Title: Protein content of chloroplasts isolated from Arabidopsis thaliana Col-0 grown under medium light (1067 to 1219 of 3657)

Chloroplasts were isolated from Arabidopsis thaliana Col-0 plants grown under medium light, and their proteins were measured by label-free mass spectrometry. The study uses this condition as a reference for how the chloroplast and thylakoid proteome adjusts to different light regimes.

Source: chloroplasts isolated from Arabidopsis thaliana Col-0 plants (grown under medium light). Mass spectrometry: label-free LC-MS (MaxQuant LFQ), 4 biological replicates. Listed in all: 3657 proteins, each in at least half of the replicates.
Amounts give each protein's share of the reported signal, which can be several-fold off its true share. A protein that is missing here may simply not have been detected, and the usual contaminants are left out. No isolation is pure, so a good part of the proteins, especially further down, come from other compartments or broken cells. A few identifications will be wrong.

Cystine lyase CORI3 (CORI3): 120 ppm; Dihydrolipoyllysine-residue acetyltransferase component 1 of pyruvate dehydrogenase complex, mitochondrial (LTA3): 120 ppm; Remorin (DBP): 120 ppm; Cytosolic calcium-binding protein 1 (CCaP1): 120 ppm; Bifunctional enolase 2/transcriptional activator (ENO2): 120 ppm; Uncharacterized protein (AT2G22795): 120 ppm; 26S proteasome regulatory subunit 7 homolog A (RPT1A): 120 ppm; bacterial trigger factor (AT2G30695): 120 ppm; SufE-like protein 1, chloroplastic/mitochondrial (SUFE1): 120 ppm; Protein METHYLENE BLUE SENSITIVITY 2 (MBS2): 120 ppm; Glycine--tRNA ligase, mitochondrial 1 (At1g29880): 120 ppm; Outer envelope protein 64, chloroplastic (OEP64): 120 ppm; Phototropin-2 (PHOT2): 120 ppm; AP-2 complex subunit alpha-2 (ALPHAC-AD): 120 ppm; S1 domain-containing RBP (AT1G12800): 120 ppm; Photosystem II reaction center PSB28 protein, chloroplastic (PSB28): 120 ppm; 26S proteasome non-ATPase regulatory subunit 12 homolog A (RPN5A): 120 ppm; Uncharacterized protein At2g34160 (At2g34160): 120 ppm; 25.3 kDa vesicle transport protein SEC22-1 (SEC221): 120 ppm.
spindle pole body-associated protein (AT4G02725): 120 ppm; Probable mitochondrial-processing peptidase subunit alpha-2, chloroplastic/mitochondrial (MPPalpha2): 120 ppm; Phosphoglycerate kinase 3, cytosolic (PGK3): 120 ppm; B12D protein (AT3G48140): 120 ppm; Mitogen-activated protein kinase kinase 2 (MKK2): 120 ppm; Cysteine-rich receptor-like protein kinase 10 (CRK10): 120 ppm; Large ribosomal subunit protein eL33x (RPL35AD/RPL35AB/RPL35AC/…): 120 ppm; Thylakoid lumenal 19 kDa protein, chloroplastic (At3g63540): 120 ppm; transmembrane protein (AT5G57345): 120 ppm; Carotenoid 9,10(9',10')-cleavage dioxygenase 1 (CCD1): 120 ppm; Probable desiccation-related protein LEA14 (LEA14): 120 ppm; Serine/threonine-protein kinase STN7, chloroplastic (STN7): 120 ppm; Large ribosomal subunit protein eL38z/eL38y (RPL38A): 120 ppm; Outer membrane OMP85 family protein (AT3G11070.1): 120 ppm; Protein SPIRAL1 (SPR1): 120 ppm; Farnesoic acid carboxyl-O-methyltransferase (FAMT): 120 ppm; Nuclear transport factor 2 (NTF2) family protein (AT2G46100): 120 ppm; 26S proteasome regulatory subunit 4 homolog B (RPT2B): 120 ppm; Probable plastid-lipid-associated protein 9, chloroplastic (PAP9): 120 ppm.
Universal stress protein (AT3G53990.1): 120 ppm; ABC transporter F family member 1 (ABCF1): 120 ppm; Eukaryotic peptide chain release factor subunit 1-1 (ERF1-1): 120 ppm; alpha/beta-Hydrolases superfamily protein (AT5G17670): 120 ppm; Proteasome subunit alpha type-5-A (PAE1/PAE2): 120 ppm; E3 ubiquitin-protein ligase UPL2 (UPL2): 120 ppm; DNA gyrase subunit A, chloroplastic/mitochondrial (GYRA): 120 ppm; Prolyl 4-hydroxylase 2 (P4H2/P4H4): 120 ppm; DEK domain-containing chromatin-associated protein 3 (DEK3): 120 ppm; FKBP-like peptidyl-prolyl cis-trans isomerase family protein (At1g26550): 120 ppm; Large ribosomal subunit protein eL32y (RPL32B): 110 ppm; Secretory carrier-associated membrane protein 3 (SCAMP3): 110 ppm; Thioredoxin H5 (TRX5): 110 ppm; plant/protein%2C putative (DUF3411) (AT5G24690): 110 ppm; Nascent polypeptide-associated complex subunit alpha-like protein 1 (At3g12390): 110 ppm; Serine/threonine-protein phosphatase PP2A-4 catalytic subunit (PP2A4/PP2A3): 110 ppm; Succinate dehydrogenase subunit 5, mitochondrial (SDH5): 110 ppm; fiber (At2g46540): 110 ppm; Enoyl-CoA delta isomerase 2, peroxisomal (ECI2/ECI3): 110 ppm.
Carotene epsilon-monooxygenase, chloroplastic (CYP97C1): 110 ppm; Syntaxin-121 (SYP121): 110 ppm; Cytochrome b5 isoform E (CYTB5-E): 110 ppm; Peptidyl-prolyl cis-trans isomerase CYP19-1 (CYP19-1): 110 ppm; S-adenosylmethionine synthase 3 (METK3): 110 ppm; Protein DOWNY MILDEW RESISTANCE 6 (DMR6): 110 ppm; Large ribosomal subunit protein eL18x (RPL18C/RPL18B): 110 ppm; Large ribosomal subunit protein mL102 (rPPR5) (At2g37230): 110 ppm; Hyperosmolality-gated Ca2+ permeable channel 3.1 (OSCA3.1): 110 ppm; Serine/threonine-protein phosphatase 2A 65 kDa regulatory subunit A alpha isoform (PP2AA1): 110 ppm; Glutamyl-tRNA(Gln) amidotransferase subunit B, chloroplastic/mitochondrial (GATB): 110 ppm; Histidine--tRNA ligase, cytoplasmic (At3g02760): 110 ppm; Pre-mRNA-processing factor 19 homolog 2 (PRP19B): 110 ppm; Protein PLASTID MOVEMENT IMPAIRED 1 (PMI1): 110 ppm; Monothiol glutaredoxin-S15, mitochondrial (GRXS15): 110 ppm; Plant intracellular Ras-group-related LRR protein 9 (PIRL9): 110 ppm; Peptide methionine sulfoxide reductase A4, chloroplastic (MSR4): 110 ppm; Eukaryotic translation initiation factor 4G (EIF4G): 110 ppm; Probable calcium-binding protein CML13 (CML13): 110 ppm.
Thiosulfate/3-mercaptopyruvate sulfurtransferase 1, mitochondrial (STR1): 110 ppm; Fatty-acid-binding protein 3, chloroplastic (FAP3): 110 ppm; neoAT1G11430.11: 110 ppm; Dolichyl-diphosphooligosaccharide--protein glycosyltransferase subunit 1A (OST1A): 110 ppm; plant/protein (Protein of unknown function%2C DUF538) (At1g09310): 110 ppm; Phosphatase IMPL1, chloroplastic (IMPL1): 110 ppm; Ribonuclease TUDOR 2 (TSN2): 110 ppm; Indole-3-glycerol phosphate synthase, chloroplastic (IGPS): 110 ppm; ATP-dependent Clp protease proteolytic subunit 3, chloroplastic (CLPP3): 110 ppm; Peptidyl-prolyl cis-trans isomerase FKBP18, chloroplastic (FKBP18): 110 ppm; Glycolipid transfer protein 1 (GLTP1): 110 ppm; ERBB-3 BINDING PROTEIN 1 (EBP1): 110 ppm; Small ribosomal subunit protein mS77 (rPPR2) (NFD5): 110 ppm; Ankyrin repeat domain-containing protein 2B (AKR2B): 110 ppm; Heat shock factor-binding protein (HSBP): 110 ppm; PsbP domain-containing protein 4, chloroplastic (PPD4): 110 ppm, seen in 3 of 4; FAD/NAD(P)-binding oxidoreductase family protein (AT1G55980): 110 ppm; Chloroplast stem-loop binding protein of 41 kDa b, chloroplastic (CSP41B): 110 ppm; Short-chain dehydrogenase/reductase SDRA (SDRA): 110 ppm.
MDIS1-interacting receptor like kinase 2 (MIK2): 110 ppm; ABC transporter B family member 28 (ABCB28): 110 ppm; Vesicle-fusing ATPase (NSF): 110 ppm; At4g24330 (AT4G24330): 110 ppm; 10 kDa chaperonin 2, chloroplastic (CPN10-2): 110 ppm; SAP domain-containing protein (AT4G39680): 110 ppm; Ribonuclease J (RNJ): 110 ppm; Glucose-1-phosphate adenylyltransferase small subunit, chloroplastic (APS1): 110 ppm; RGS1 and HXK1 Interacting Protein 1 (At2g45060): 110 ppm; Heme-binding-like protein At3g10130, chloroplastic (At3g10130): 110 ppm; T-complex protein 1 subunit alpha (CCT1): 110 ppm; Importin beta-like SAD2 homolog (At3g59020): 110 ppm; Methylthioalkylmalate synthase 1, chloroplastic (MAM1): 110 ppm; Phosphatidylinositol 3,4,5-trisphosphate 3-phosphatase and protein-tyrosine-phosphatase PTEN2A (PTEN2A): 110 ppm; Mitochondrial outer membrane protein porin 4 (VDAC4): 110 ppm; Protein CASP (CASP): 100 ppm; Thioredoxin-like protein AAED1, chloroplastic (At2g37240): 100 ppm; LysM domain-containing GPI-anchored protein 2 (LYM2): 100 ppm; Large ribosomal subunit protein uL13y (RPL13AB): 100 ppm, seen in 3 of 4.
Metallo-hydrolase/oxidoreductase superfamily protein (AT1G29700): 100 ppm; MD-2-related lipid recognition domain-containing protein (neoAT3G44100.11): 100 ppm; Ras-related protein RABA2a (RABA2A): 100 ppm; S-adenosylmethionine synthase 4 (METK4): 100 ppm; ER membrane protein complex subunit-like protein (AT1G65270): 100 ppm; Fatty-acid-binding protein 1 (FAP1): 100 ppm; Chaperone protein dnaJ 2 (ATJ2): 100 ppm; Malate dehydrogenase 2, mitochondrial (At3g15020): 100 ppm; Probable galacturonosyltransferase 9 (GAUT9): 100 ppm; Phosphoethanolamine N-methyltransferase 3 (NMT3): 100 ppm; ATP phosphoribosyltransferase 1, chloroplastic (HISN1A): 100 ppm; Transcription factor MAMYB (MAMYB): 100 ppm; Ubiquitin-conjugating enzyme E2 36 (UBC36): 100 ppm; NAD(P)-binding Rossmann-fold superfamily protein (AT4G18810): 100 ppm; Zn-dependent exopeptidases superfamily protein (AT5G20660): 100 ppm; S-adenosyl-L-methionine-dependent methyltransferases superfamily protein (AT4G33110): 100 ppm, seen in 3 of 4; Myrosinase-binding protein 1 (MBP1): 100 ppm; Methionine aminopeptidase 1B, chloroplastic (MAP1B): 100 ppm; AP3-complex subunit beta-A (AP3BA): 100 ppm.
Outer envelope pore protein 24B, chloroplastic (OEP24B): 100 ppm; Probable lactoylglutathione lyase, chloroplastic (At1g67280): 100 ppm; 26S proteasome non-ATPase regulatory subunit 14 homolog (RPN11): 100 ppm; 6-phosphofructo-2-kinase/fructose-2,6-bisphosphatase (FKFBP): 100 ppm; Vesicle-associated protein 1-1 (PVA11): 100 ppm; Acetate/butyrate--CoA ligase AAE7, peroxisomal (AAE7): 100 ppm; Lectin-like protein At3g16530 (At3g16530): 100 ppm; Starch synthase 2, chloroplastic/amyloplastic (SS2): 100 ppm; Gamma carbonic anhydrase-like 1, mitochondrial (GAMMACAL1): 100 ppm; ABC transporter C family member 14 (ABCC14): 100 ppm; transmembrane protein (AT3G45050): 100 ppm; copper ion binding protein (At4g12340): 100 ppm; ATP-dependent Clp protease proteolytic subunit-related protein 1, chloroplastic (CLPR1): 100 ppm; T-complex protein 1 subunit beta (CCT2): 100 ppm; cytochrome P450, family 706, subfamily A, polypeptide 6 (AT4G12320.1): 100 ppm; DNAJ heat shock N-terminal domain-containing protein (AT4G39150): 100 ppm; ARM repeat superfamily protein (AT5G36230): 100 ppm; leucine zipper-EF-hand-containing transmembrane protein 2 (neoAT1G65540.31): 100 ppm; Magnesium-chelatase subunit ChlI-2, chloroplastic (CHLI2): 100 ppm.
Nucleosome assembly protein 1;2 (NAP1;2): 99 ppm.